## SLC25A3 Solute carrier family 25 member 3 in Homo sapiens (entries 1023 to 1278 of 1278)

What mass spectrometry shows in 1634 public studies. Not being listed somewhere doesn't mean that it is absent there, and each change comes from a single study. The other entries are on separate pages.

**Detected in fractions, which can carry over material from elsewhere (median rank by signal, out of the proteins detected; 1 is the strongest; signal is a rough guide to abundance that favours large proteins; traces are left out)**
• THP-1 macrophages, lipid droplets | #190 of 1600 (1 study)
• MDA-MB-231 cells, extracellular vesicles | #210 of 1900 (2 studies, 160 to 260)
• HEK293T cells, lysosomes | #260 of 2700 (1 study)
• bronchial epithelial cells, mucus | #310 of 4000 (1 study)
• spinal cord, synaptoneurosomes | #370 of 5500 (1 study)
• Huh7 cells, cytoplasm | #380 of 5700 (1 study)
• Huh7 cells, polysomes (Homo sapiens with Zika virus) | #160 of 960 (1 study)
• Huh7 cells, polysomes | #160 of 990 (1 study)
• KOPN-8 cells, cell surface | #230 of 2100 (1 study)
• fetal cortex cerebroids, soluble ECM fraction | #270 of 2800 (1 study)
• plasma cells, cell surface | #300 of 3500 (1 study)
• REH cells, cell surface | #240 of 2300 (1 study)
• 16HBE14o- cells, microvesicles (Homo sapiens with Mycobacteroides abscessus) | #340 of 4500 (1 study)
• NCI-H358 cells in decellularized lung scaffold, extracellular matrix extract (Homo sapiens with Rattus norvegicus) | #280 of 3000 (1 study)
• MCF-7 cells, extracellular vesicles | #240 of 2100 (1 study)
• CD4+ T cells, cell surface | #110 of 420 (1 study)
• HF-TERT fibroblasts, cell surface (Homo sapiens with human cytomegalovirus) | #220 of 1700 (1 study)
• Huh7 cells, polysomes (Homo sapiens with Poliovirus) | #170 of 990 (1 study)
• lung, insoluble fraction | #200 of 1400 (1 study)
• retina, RIPA buffer extract | #360 of 4600 (1 study)
• SU-DHL-5 cells, chromatin | #320 of 3400 (1 study)
• CD138+ myeloma plasma cells, cell surface | #120 of 510 (1 study)
• T24 cells, extracellular matrix | #160 of 880 (1 study)
• IMR-90 cells, lysosomes | #200 of 1300 (1 study)
• TOM-1 cells, cell surface | #270 of 2300 (1 study)
• frontal cortex, extracellular matrix | #170 of 900 (1 study)
• breast, extracellular matrix | #130 of 540 (1 study)
• HAP1 cells, nucleus | #290 of 2400 (1 study)
• cerebral cortex, insoluble fraction | #200 of 1200 (1 study)
• appendix, lysosome-enriched fraction | #280 of 2100 (1 study)
• HEK293T cells, gel filtration complex fractions | #240 of 1500 (1 study)
• lung scaffold, decellularized extracellular matrix | #130 of 480 (1 study)
• SEM cells, cell surface | #300 of 2400 (1 study)
• HIPEC cells, extracellular vesicles | #300 of 2200 (1 study)
• pancreatic cancer cell lines, culture medium | #260 of 1800 (1 study)
• skin, amyloid fibril extract | #270 of 1900 (1 study)
• fibroblasts, nucleus (Homo sapiens with Murine respirovirus) | #520 of 6600 (1 study)
• KBM-7 cells, chromatin | #370 of 3200 (1 study)
• K562 cells, SMA-resistant membranes | #170 of 710 (1 study)
• fibroblasts, nucleus | #530 of 6600 (1 study)
• spinal cord, insoluble fraction | #180 of 690 (1 study)
• U2OS cells, chromatin | #410 of 3600 (2 studies, 280 to 540)
• stomach, ultrafiltrate below 10 kDa | #280 of 1700 (1 study)
• RPE-1 cells, cell-derived extracellular matrix | #240 of 1200 (1 study)
• K562 cells, NP-40-soluble fraction | #510 of 5400 (1 study)
• RPE1 cells, chromatin | #480 of 4600 (1 study)
• myoblasts, membranes | #400 of 3000 (1 study)
• substantia nigra, neuromelanin granules | #300 of 1800 (1 study)
• brain microvascular endothelial cells, extracellular vesicles | #390 of 2900 (1 study)
• HFFF-TERT fibroblasts, cell surface | #310 of 1900 (2 studies, 270 to 360)
• MRC-5 cells, extracellular vesicles | #210 of 830 (1 study)
• substantia nigra pars compacta, neuromelanin granules | #250 of 1200 (1 study)
• skin, soluble ECM extract | #200 of 700 (1 study)
• HEK293F cells, cytoplasm | #570 of 5700 (1 study)
• lung, extracellular vesicles | #320 of 1800 (1 study)
• prefrontal cortex, large extracellular vesicles | #250 of 1100 (1 study)
• KG-1a cells, SMA-resistant membranes | #400 of 2700 (1 study)
• NLF cells, plasma membrane | #520 of 4300 (1 study)
• urine, extracellular vesicles | #340 of 1700 (2 studies, 200 to 490)
• Jurkat cells, extracellular vesicles | #560 of 4600 (1 study)
• H1299 cells, nuclear inclusions | #480 of 3300 (1 study)
• blood plasma, extracellular vesicles | #420 of 2500 (3 studies, 54 to 460)
• fetal cortex cerebroids, cellular CHAPS-soluble fraction | #450 of 2700 (1 study)
• placenta, extracellular matrix | #290 of 1100 (1 study)
• liver, RIPA-insoluble fraction | #340 of 1600 (1 study)
• HEK293 cells, nucleoplasm | #520 of 3400 (1 study)
• A549 cells, nucleus | #350 of 1500 (1 study)
• gastric mucus, mucus | #280 of 970 (1 study)
• HL-60 cells, SMA-resistant membranes | #340 of 1400 (1 study)
• cingulate gyrus, sarkosyl-insoluble fraction | #300 of 1100 (1 study)
• HCT116 cells, cytoplasm | #470 of 2700 (1 study)
• Jurkat cells, SMA-resistant membranes | #350 of 1500 (1 study)
• keratinocytes, culture medium | #310 of 1200 (1 study)
• brain, extracellular matrix | #320 of 1200 (1 study)
• nasal epithelial cells, mucus | #600 of 4000 (1 study)
• KM12L4a cells, culture medium | #510 of 2700 (1 study)
• Caco-2 cells, culture medium | #450 of 2000 (1 study)
• foreskin fibroblasts, nucleus | #680 of 4500 (1 study)
• BJ fibroblasts, protein aggregates | #400 of 1500 (1 study)
• MIA PaCa-2 cells, membranes | #490 of 2300 (1 study)
• white matter, extracellular vesicles | #620 of 3500 (1 study)
• iPSC-derived cortical neurons, insoluble fraction | #610 of 3200 (1 study)
• U2OS cells, nucleus | #540 of 2300 (2 studies, 290 to 790)
• platelets, secretome | #490 of 1900 (1 study)
• retina, lysis buffer extract | #760 of 4400 (1 study)
• HepG2 cells, mitochondria | #480 of 1700 (1 study)
• U2OS cells, microtubule-enriched residue | #630 of 2800 (1 study)
• ARPE-19 cells, early endosomes | #600 of 2600 (1 study)
• hippocampus, RIPA buffer extract | #820 of 4200 (1 study)
• KE-37 cells, centrosomes | #700 of 3000 (1 study)
• HIPEC cells, extracellular vesicles (Homo sapiens with Human betaherpesvirus 5) | #610 of 2300 (1 study)
• Huh7 cells, nucleus | #840 of 4200 (1 study)
• BLaER1 cells, chromatin | #900 of 4800 (1 study)
• HEK293T cells, microsomes | #1100 of 6400 (1 study)
• HEK293 cells, chromatin | #950 of 4500 (1 study)
• LNCaP cells, extracellular vesicles | #920 of 3800 (1 study)
• HBEC34-KT cells, culture medium | #1100 of 5000 (1 study)
• MDA-MB-231 cells, cytosol | #1000 of 4200 (1 study)
• K562 cells, lysosomes | #1000 of 3700 (1 study)
• HEK293F cells, nucleus | #1200 of 5100 (1 study)

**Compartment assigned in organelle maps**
• mitochondrion | U2OS cells, NCI-H1568 cells, NCI-H1975 cells, NCI-H2009 cells, NCI-H727 cells, MRC-5 cells, fibroblasts, liver, HEK293 cells, SGBS adipocytes, THP-1 cells, iNeurons, iPSC-CMs, CFBE41o- cells, A549 cells

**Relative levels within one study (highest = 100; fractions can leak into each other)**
• biliary tract cancer cell lines 100, pleura cancer cell lines 89, ovary cancer cell lines 86, upper aerodigestive tract cancer cell lines 71, down to autonomic ganglia cancer cell lines 33
• hepatocytes 100, Kupffer cells 49, hepatic stellate cells 44, liver sinusoidal endothelial cells 20
• ACHN cells 100, Caki-1 cells 76, ECRF24 cells 46, A-498 cells 40, down to Caki-2 cells 39
• EBV B lymphoblastoid cells cell surface 100, RS4;11 cells cell surface 95, BEL-1 cells cell surface 49, BV-173 cells cell surface 49, down to SEM cells cell surface 29
• ML-2 cells 100, HL-60 cells 92, Kasumi-1 cells 88, NB4 cells 86, down to MM6 cells 21
• SU.86.86 cells 100, KYSE-270 cells 81, TT cells 52, COR-L24 cells 31
• AsPC-1 cells 100, Hs 766T cells 71, PL45 cells 52, MIA PaCa-2 cells 31
• fractions of trophectoderm stem cells: nanovesicles 100, whole 32, extracellular vesicles 15
• adipocytes 100, stromal vascular fraction 62, white adipose tissue 47
• AsPC-1 cells 100, HPAC cells 45, PANC-1 cells 45, Panc 10.05 cells 37, down to SW1990 cells 23
• SH-SY5Y cells 100, NBL-S cells 60, NLF cells 42
• JHOC-5 cells 100, KURAMOCHI cells 83, IGROV1 cells 76, NIH:OVCAR-3 cells 75, down to CaOV3 cells 44
• bone marrow reticulocytes 100
• gastric tumor tissue 100, gastric tumor tissue immune cells 62, gastric tumor stroma 50
• MDA-MB-231 cells mitochondria 100, T47D cells mitochondria 74, MCF-12F cells mitochondria 41
• MCF10A cells 100, MDA-MB-231 cells 56, BT-549 cells 36
• fractions of HEK293T cells: whole 100, SEC61b-positive ER membrane vesicles 45, microsomes 30
• fractions of MDA-MB-231 cells: motile vesicles 100, blebbisomes 84, large extracellular vesicles 38, small extracellular vesicles 1

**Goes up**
• PeS-9 (4 µM, 48 h) vs DMSO vehicle, in human 22Rv1 prostate cancer cells: 1.7-fold (n=3)
• osteogenic induction for 14 days vs growth medium (day 0), mock control cells, in human ASC/TERT1 adipose-derived mesenchymal stem cells carrying an empty vector: 2.2-fold (n=3)
• adipogenic differentiation (14 days) vs undifferentiated, in human bone marrow-derived mesenchymal stromal cells expanded in culture: 2.2-fold (n=5)
• cortical organoids (IDMA medium) vs undifferentiated iPSCs, in 10-week cortical organoids differentiated from human induced pluripotent stem cells vs human induced pluripotent stem cells (UCLiOO017-A-1 line): 4.5-fold (n=3)
• cortical organoids (BrainPhys medium) vs undifferentiated iPSCs, in 10-week cortical organoids differentiated from human induced pluripotent stem cells vs human induced pluripotent stem cells (UCLiOO017-A-1 line): 2.9-fold (n=3)
• rosiglitazone vs solvent control, in adipocytes differentiated in culture from stromal vascular fraction cells of human subcutaneous adipose tissue: 2.1-fold (n=7)
• eosinophilic esophagitis vs healthy control, in esophageal epithelial biopsies from adults: 2.9-fold (n=10)
• YRDC knockdown vs control knockdown, both in high threonine medium, in human GSC456 glioblastoma stem cells: 1.3-fold (n=4)
• hypoxia (1% O2, 1 week) vs normoxia (21% O2), in human HEK293 wild-type cells: 1.6-fold (n=3)
• MG132 vs DMSO in cysteine-free medium, in human HEK293T cells: 3.6-fold (n=4)
• MLN4924 vs DMSO in cysteine-free medium, in human HEK293T cells: 2-fold (n=4)
• high-dose deoxynivalenol vs DMSO vehicle, in differentiated human HepaRG hepatocyte-like cells: 1.5-fold (n=4)
• day 12 of HC3X differentiation vs day 0 undifferentiated, in human induced pluripotent stem cells undergoing hepatogenic differentiation: 1.9-fold (n=4)
• day 20 of HC3X differentiation vs day 0 undifferentiated, in human induced pluripotent stem cells undergoing hepatogenic differentiation: 2.4-fold (n=4)
• venetoclax-azacitidine resistant subline vs parental, in human HL-60 acute myeloid leukemia cells: 1.5-fold (n=4)
• RSL3 vs vehicle (DMSO), in human HT-1080 fibrosarcoma cells: 1.4-fold (n=3)
• replicative senescent vs proliferative, both ATP-supplemented, in NP-40-soluble fraction of human IMR90 lung fibroblasts: 1.7-fold (n=4)
• induced hepatocytes vs iPSCs, both control, in induced hepatocytes differentiated from human iPSCs in culture vs human induced pluripotent stem cells: 2.3-fold (n=5)
• Ngn2-induced neurons (18 days) vs hiPSCs, in human hiPSC-derived Ngn2-induced neurons vs human hiPSCs: 2-fold (n=2)
• Torin vs untreated, in quintuple ER-phagy receptor knockout, in day-12 induced neurons derived from human H9 embryonic stem cells: 1.4-fold (n=3)
• 9 days of differentiation vs undifferentiated iPSCs, in human iPSC-derived NGN2-induced glial-free excitatory neurons (igNeurons) differentiated from iPSCs: 2.6-fold (n=3)
• day 40 neurons vs undifferentiated iPSCs, in human iPSC-derived NGN2-induced glial-free excitatory neurons (igNeurons) differentiated from iPSCs: 3.8-fold (n=3)
• day 7 of neuronal induction vs undifferentiated iPSCs, in human iPSC-derived cells carrying doxycycline-inducible NGN2, cultured feeder-free: 1.5-fold (n=3)
• day 14 of neuronal induction vs undifferentiated iPSCs, in human iPSC-derived cells carrying doxycycline-inducible NGN2, cultured feeder-free: 2-fold (n=3)
• day 60 vs day 5 of maturation, wild type, in human iPSC-derived cardiomyocytes: 3.3-fold (n=3)
• day 60 vs day 5 of maturation, cTnC D65A mutant, in human iPSC-derived cardiomyocytes: 8.9-fold (n=3)
• day 17 of differentiation vs day 0, in human induced pluripotent stem cells differentiated into keratinocytes in culture: 1.6-fold (n=5)
• day 7 of neuronal differentiation vs undifferentiated iPSCs, in human KOLF2.1J iPSCs differentiated into neurons in culture: 2.9-fold (n=5)
• day 10 of neuronal differentiation vs undifferentiated iPSCs, in human KOLF2.1J iPSCs differentiated into neurons in culture: 2.4-fold (n=5)
• day 14 of neuronal differentiation vs undifferentiated iPSCs, in human KOLF2.1J iPSCs differentiated into neurons in culture: 2.3-fold (n=5)
• day 21 of neuronal differentiation vs undifferentiated iPSCs, in human KOLF2.1J iPSCs differentiated into neurons in culture: 2.5-fold (n=5)
• day 28 of neuronal differentiation vs undifferentiated iPSCs, in human KOLF2.1J iPSCs differentiated into neurons in culture: 2.2-fold (n=5)
• day 3 vs day 0 of doxycycline-induced NGN3 differentiation, in human NGN3-inducible iPSC-derived neurons (NGN3m line) differentiated in culture: 2-fold (n=3)
• day 5 vs day 0 of doxycycline-induced NGN3 differentiation, in human NGN3-inducible iPSC-derived neurons (NGN3m line) differentiated in culture: 2.4-fold (n=3)
• day 7 of differentiation vs day 0 iPSCs, in human Ff-I01 iPSCs differentiated into hepatocyte-like cells in 2D culture: 2-fold (n=3)
• day 9 of differentiation vs day 0 iPSCs, in human Ff-I01 iPSCs differentiated into hepatocyte-like cells in 2D culture: 2-fold (n=3)
• day 11 of differentiation vs day 0 iPSCs, in human Ff-I01 iPSCs differentiated into hepatocyte-like cells in 2D culture: 2.4-fold (n=3)
• day 13 of differentiation vs day 0 iPSCs, in human Ff-I01 iPSCs differentiated into hepatocyte-like cells in 2D culture: 3.1-fold (n=3); this study has 2 more such comparisons
• basal-out suspension culture vs Matrigel culture, both in differentiation medium for 6 days, in human jejunal enteroids derived from adult stem cells: 1.7-fold (n=4)
• apical-out suspension culture vs Matrigel culture, both in differentiation medium for 6 days, in human jejunal enteroids derived from adult stem cells: 2-fold (n=4)
• PMA vs untreated, in SNORD91A-inactivated cells, in human K562 cells with SNORD91A gene inactivated: 1.6-fold (n=4)
• imatinib-resistant ImR vs parental K562, both drug-free, in human K562 chronic myeloid leukemia cells and their imatinib-resistant derivative ImR: 1.4-fold (n=4)
• chromophobe renal cell carcinoma tumour vs adjacent healthy kidney tissue, in adjacent non-tumour kidney tissue from patients with chromophobe renal cell carcinoma: 1.9-fold (n=10)
• severe alcohol-related hepatitis vs healthy liver, in RIPA-insoluble protein fraction of human liver tissue: 1.7-fold (n=11)
• 3D neurosphere culture vs 2D monolayer culture, in iPSC-derived neural stem cells from human donors: 1.4-fold (n=5)
• RMC-7977 (168 h) vs DMSO, in human PANC-1 pancreatic cancer cells: 1.5-fold (n=3)
• 5 uM brequinar (24 h) vs DMSO, in human PaTu-8988T pancreatic cancer cells: 1.3-fold (n=3)
• day 8 vs day 0 of neuronal induction, 3D culture, in human ReNcell neural stem cells differentiated into neurons: 1.3-fold (n=2)
• day 18 vs day 0 of neuronal induction, 3D culture, in human ReNcell neural stem cells differentiated into neurons: 1.4-fold (n=2)
• 10 µM TBBPA vs DMSO (8 days), in in vitro differentiated human SGBS adipocytes: 1.6-fold (n=4)
• FT671 vs DMSO, undifferentiated, in human SH-SY5Y neuroblastoma cells: 1.7-fold (n=3)
• retinoic acid in 10% FBS for 6 days vs undifferentiated, in human SH-SY5Y neuroblastoma cells: 1.7-fold (n=3)
• differentiation for 10 days vs undifferentiated, wild type, in human SH-SY5Y neuroblastoma cells: 1.5-fold (n=3)
• long-term endurance training vs untrained, in men, in vastus lateralis skeletal muscle of adult men: 1.3-fold (n=9)
• long-term endurance training vs untrained, in women, in vastus lateralis skeletal muscle of adult women: 1.4-fold (n=8)
• psoriatic lesional skin vs healthy skin, in skin biopsies of human volunteers and psoriasis patients: 1.6-fold (n=5)
• 2 days after wounding vs 1 day after wounding, in full-thickness skin biopsies from leg wounds of healthy older adults: 1.4-fold (n=14)
• FB23-2 (8 µM, 24 h) vs DMSO, in patient-derived SU-DIPGXIII diffuse midline glioma cells: 2.7-fold (n=3)
• oxaliplatin vs untreated, both with OGT knockdown, in human SW620 colorectal cancer cells: 1.5-fold (n=3)
• Sertoli cell only syndrome vs obstructive azoospermia with normal spermatogenesis, in formalin-fixed paraffin-embedded testis biopsies from men with azoospermia: 1.6-fold (n=9)
• Sertoli cell only syndrome vs hypospermatogenesis, in formalin-fixed paraffin-embedded testis biopsies from men with azoospermia: 1.5-fold (n=9)
• Semliki Forest virus infection vs mock, in human THP-1 cells: 2.7-fold (n=4)
• TNF plus cycloheximide (4 h) vs before treatment, in culture supernatant of human THP-1 cells: 2.6-fold (n=4)
• MVA infection (12 h) vs mock-infected (12 h), in PMA-differentiated human THP-1 macrophages: 1.4-fold (n=2)
• PMA-differentiated M0 macrophages vs undifferentiated THP-1 monocytes, in PMA-differentiated human THP-1 macrophages vs human THP-1 cells: 2.1-fold (n=3)
• TBXT-inhibiting DARPin D4 vs control DARPin E3_5, both with non-targeting sgRNA, in human UM-Chor1 chordoma cells expressing Cas9: 1.8-fold (n=3)
• TBXT-inhibiting DARPin D4 vs control DARPin E3_5, both with IGFBP3 knockout, in human UM-Chor1 chordoma cells expressing Cas9: 1.5-fold (n=3)

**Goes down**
• TGS1 knockdown vs control shRNA, in human acute myeloid leukaemia cells: 1.6-fold (n=3)
• 7 days storage vs immediate processing, citrate tube, in large extracellular vesicles isolated from blood plasma of healthy adults: 7.6-fold (n=3)
• BT-549 triple-negative breast cancer cells vs non-tumorigenic MCF-10A cells, in human BT-549 breast cancer cells vs human MCF-10A breast epithelial cells: 2.8-fold (n=9)
• hESC-macrophage engraftment vs no macrophages, day 3, in engineered cardiac microtissues from human embryonic stem cell-derived cardiomyocytes and fibroblasts: 1.8-fold (n=7)
• 12 h after BCR stimulation vs before stimulation, in primary chronic lymphocytic leukemia B cells from peripheral blood of patients, cultured ex vivo: 1.7-fold (n=6)
• 48 h after BCR stimulation vs before stimulation, in primary chronic lymphocytic leukemia B cells from peripheral blood of patients, cultured ex vivo: 1.6-fold (n=6)
• UVA irradiation (7 days) vs unirradiated, in primary normal human epidermal keratinocytes (NHEK) expanded in culture: quantified only in control 7 d (n=3)
• CSC-enriched spheroids in serum-free 3D culture vs adherent parental cells in serum-containing medium, in human HCT116 colorectal cancer cells: 1.5-fold (n=3)
• AIFM1 knockout vs wild type, in AIFM1 complex size-exclusion fractions (100-200 kDa) of lysates from human HEK293T cells: 2-fold (n=4)
• 25 µM mitragynine (24 h) vs DMSO vehicle, in human HT-29 colorectal adenocarcinoma cells: 2.2-fold (n=5)
• 50 µM mitragynine (24 h) vs DMSO vehicle, in human HT-29 colorectal adenocarcinoma cells: 1.9-fold (n=5)
• day 1 vs day 0 of neuronal differentiation, in H9 human embryonic stem cells differentiating into induced neurons by NGN2 induction: 1.5-fold (n=2)
• day 2 vs day 0 of neuronal differentiation, in H9 human embryonic stem cells differentiating into induced neurons by NGN2 induction: 1.4-fold (n=2)
• MYLIP knockdown vs non-targeting control, in lysosomes isolated by Lyso-IP from human K562 CRISPRi cells (total lysosomal extract): 1.4-fold (n=3)
• day 34 vs day 22 of differentiation, in kidney organoids differentiated from human induced pluripotent stem cells: 1.5-fold (n=3)
• differentiation day 3 (72 h) vs proliferating myoblasts (day -1), in immortalized human KM155C25 skeletal muscle satellite cells: 1.4-fold (n=3)
• differentiation day 4 (96 h) vs proliferating myoblasts (day -1), in immortalized human KM155C25 skeletal muscle satellite cells: 1.5-fold (n=3)
• lymphocyte-rich hepatocellular carcinoma vs adjacent normal tissue, in formalin-fixed paraffin-embedded liver tissue from patients with hepatocellular carcinoma: 1.6-fold (n=13)
• CL1-5 cell line vs CL1-0 cell line, in membrane proteins from human lung adenocarcinoma cell lines: 1.7-fold (n=3)
• classical Hodgkin lymphoma cells vs germinal centre B cells, in laser-microdissected cells from FFPE lymph node tissue of a patient with composite lymphoma: 2.1-fold (n=4, technical repeats)
• MDA-MB-231 triple-negative breast cancer cells vs non-tumorigenic MCF-10A cells, in human MDA-MB-231 breast cancer cells vs human MCF-10A breast epithelial cells: 1.8-fold (n=9)
• formalin-fixed paraffin-embedded vs fresh frozen preservation, in WHO grade I meningioma tumour tissue from patients: 1.8-fold (n=8)
• 100 nM crenolanib vs DMSO control, in extracellular vesicles secreted by human MOLM-14 acute myeloid leukemia cells: 2-fold (n=3)
• 10 nM crenolanib plus 50 nM HPI-1 vs DMSO control, in extracellular vesicles secreted by human MOLM-14 acute myeloid leukemia cells: 1.7-fold (n=3)
• PC3 prostate cancer cells vs benign RWPE-1 cells, both in MEM, in human PC3 prostate cancer cells vs human RWPE-1 benign prostate epithelial cells: 1.5-fold (n=3)
• STAU1 knockdown vs control, in human RD embryonal rhabdomyosarcoma cells: 1.6-fold (n=3)
• ST8Sia2 siRNA silencing vs transfection reagent alone, both infected with T. cruzi, in human SH-SY5Y neuroblastoma cells infected with Trypanosoma cruzi: 1.6-fold (n=3)
• periprosthetic joint infection vs non-infectious arthroplasty failure, in sonicate fluid from arthroplasty components removed at revision surgery from people: 1.6-fold (n=24)
• reconditioning with whole blood vs decellularized, in tissue-engineered human veins: 1.5-fold (n=15)

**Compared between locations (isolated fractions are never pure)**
• late vs early endosomes, infected without amphotericin B, in Homo sapiens A549 cells: 5.2-fold higher (n=3)
• adipocyte-fraction EVs vs stromal vascular fraction EVs, in Homo sapiens extracellular vesicles: 2.7-fold higher (n=11)
• primary adipocytes vs stromal vascular fraction, in Homo sapiens: 1.6-fold higher (n=7)
• density fraction 4 (endo-lysosomal-enriched EVs) vs fraction 1 (plasma membrane-enriched EVs), in extracellular vesicles isolated by density gradient from postmortem brain tissue of individuals with Alzheimer's disease: 2.1-fold higher (n=8)
• density fraction 7 (mitochondria-enriched EVs) vs fraction 4 (endo-lysosomal-enriched EVs), in extracellular vesicles isolated by density gradient from postmortem brain tissue of individuals with Alzheimer's disease: 5.3-fold higher (n=8)
• density fraction 8 vs fraction 1, in extracellular vesicles isolated by density gradient from postmortem brain tissue of individuals with Alzheimer's disease: 21-fold higher (n=5)
• membrane/organelle fraction vs cytosol, resting cells, in Homo sapiens CD4+ T cells: 4.3-fold higher (n=3)
• nucleus vs cytoplasm in mock-infected cells, in Homo sapiens cultured cells: 2.7-fold lower (n=4)
• fibroblasts vs iPSCs, in Homo sapiens: 1.4-fold higher (n=3)
• nuclear vs cytoplasmic fraction, mock-infected, in Homo sapiens foreskin fibroblasts: 2.3-fold lower (n=3)
• tumor cell regions vs cancer-associated fibroblast regions, in Homo sapiens: 2-fold higher (n=3)
• red HAVOC partition vs bulk section, in FFPE IDH-wild-type glioblastoma tissue sections: 1.8-fold lower (n=3)
• nuclear fraction vs cytoplasmic fraction, in Homo sapiens HEK293F cells: 2.1-fold lower (n=4)
• microsomes vs cell lysate, in human HEK293T cells expressing cleavable epitope-tagged REEP5: 1.9-fold lower (n=3)
• microsomes vs cell lysate, in human HEK293T cells expressing cleavable epitope-tagged SEC61b: 2.9-fold lower (n=3)
• hepatic stellate cells vs hepatocytes, in Homo sapiens: 2.2-fold lower (n=3)
• HLE cells vs PH5CH hepatocytes, in Homo sapiens: 1.8-fold higher (n=3)
• Huh-7 Lunet hepatoma cells vs HEK293 cells, in Homo sapiens: 1.8-fold higher (n=4)
• HUVECs vs iPSCs, in Homo sapiens: 1.5-fold higher (n=3)
• 30,000 g pellet vs 10,000 g pellet, in extracellular vesicles from conditioned medium of human Jurkat cells: 3.3-fold lower (n=3)
• 100,000 g pellet vs 10,000 g pellet, in extracellular vesicles from conditioned medium of human Jurkat cells: 7.6-fold lower (n=3)
• KURAMOCHI vs CAOV3 cells, in Homo sapiens: 1.9-fold higher (n=6)
• liver sinusoidal endothelial cells vs hepatocytes, in Homo sapiens: 4.7-fold lower (n=3)
• MoVes vs small EVs, in extracellular vesicles from human MDA-MB-231 breast cancer cells: 280-fold higher (n=3)
• stroma vs tumor epithelium, in Homo sapiens: 1.8-fold lower (n=15)
• PC3 vs 22RV1 cells, both vehicle controls in full medium, in Homo sapiens: 2.4-fold higher (n=2)
• small extracellular vesicles vs cell lysate, in human SW480 colorectal cancer cells: quantified only in SW480 lysate (n=3)
• small membrane-bound remnants vs cell lysate, in human SW480 colorectal cancer cells: 4.9-fold lower (n=3)
• small membrane-bound remnants vs cell lysate, in human SW620 colorectal cancer cells: 3.7-fold lower (n=3)
• extruded nanovesicles vs whole cell lysate, in Homo sapiens trophectoderm stem cells: 2.6-fold higher (n=5)
• extracellular vesicles vs whole cell lysate, in Homo sapiens trophectoderm stem cells: 2.1-fold lower (n=6)
• type 2 vs type 1 fibres, before training, in Homo sapiens: 1.6-fold lower (n=4)
• white matter vs cortex in control brain, in laser-microdissected formalin-fixed post-mortem human brain tissue: 2.2-fold lower (n=3)

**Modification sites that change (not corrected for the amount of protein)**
• K206 acetylation (Q00325): MS-275 (3 µM, 24 h) vs untreated, in human HAP1 cells: 1.7-fold higher (n=3)
• K218 ubiquitylation (GlyGly on lysine) (Q00325): atrial fibrillation vs sinus rhythm, in left atrial appendage tissue of patients undergoing cardiac valve surgery: 1.7-fold higher (n=3)
• S33 phosphorylation (Q00325): 10% serum (10 min) vs untreated, in human HaCaT cells: 2.5-fold lower (n=4)
• S33 phosphorylation (Q00325): USP7 inhibitor (2 h) vs untreated, in human retinal pigment epithelial cells: 2.4-fold higher (n=3)
• S33 phosphorylation (Q00325): USP7 inhibitor (4 h) vs untreated, in human retinal pigment epithelial cells: 7.6-fold higher (n=2)
• S33 phosphorylation (Q00325): DYRK1B-SFB overexpression (doxycycline, 36 h) vs DYRK1B control line, in human RPE1 epithelial cells: 1.4-fold higher (n=2)
• S33 phosphorylation (Q00325): DYRK1A(WT)-SFB overexpression vs parental, in human RPE-1 retinal pigment epithelial cells: 2.5-fold higher (n=4)
• S33 phosphorylation (Q00325): kinase-dead DYRK1A(K188R)-SFB vs wild-type DYRK1A-SFB overexpression, in human RPE-1 retinal pigment epithelial cells: 2.6-fold lower (n=4)